Protein NOI4 (NOI4) in Arabidopsis thaliana [O22633]

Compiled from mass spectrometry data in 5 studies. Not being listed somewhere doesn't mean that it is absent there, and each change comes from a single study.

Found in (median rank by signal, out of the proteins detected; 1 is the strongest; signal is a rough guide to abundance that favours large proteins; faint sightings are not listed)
• dry seed — #510 of 2800 (1 study)

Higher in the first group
• Arabidopsis thaliana Col-0 plants | nitrogen starvation vs control with nitrogen | 2.4× (n=4)
• Arabidopsis thaliana plants | nitrogen starvation vs control with nitrogen, in atg5 knockout | 2× (n=4)
• Arabidopsis thaliana plants | nitrogen starvation vs control with nitrogen, in atg8 nine-gene mutant | 1.7× (n=4)

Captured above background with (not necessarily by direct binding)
• streptavidin pull-downs from roots of Arabidopsis thaliana seedlings fed biotin | CASP1-TurboID vs cytosolic TurboID | quantified only in CASP1-TurboID (n=3)
• streptavidin pull-downs from 5-day-old Arabidopsis thaliana whole seedlings | TurboID-YFP-LTI6b pull-down vs no-bait background control, in Col-0 | quantified only in Col-0 LTI6b bait (n=3)
• streptavidin pull-downs from biotin-treated Col-0 seedlings expressing TurboID-YFP-LTI6b vs streptavidin pull-downs from biotin-treated Col-0 seedlings without TurboID construct | TurboID-YFP-LTI6b pull-down vs untagged Col-0 background | quantified only in LTI6b in Col-0 (n=3)
• streptavidin pull-downs from biotin-treated rhm1-1 mutant seedlings expressing TurboID-YFP-LTI6b vs streptavidin pull-downs from biotin-treated rhm1-1 mutant seedlings without TurboID construct | TurboID-YFP-LTI6b pull-down vs untagged rhm1-1 background | quantified only in LTI6b in rhm1-1 (n=3)

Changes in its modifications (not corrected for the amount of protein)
• K54 ubiquitination (K-ε-GG) (O22633): 10-day-old Arabidopsis thaliana seedlings | dexamethasone (10 µM, 6 h, VND7 induction) vs mock, in VND7-VP16-GR line | 2.4× higher (n=4)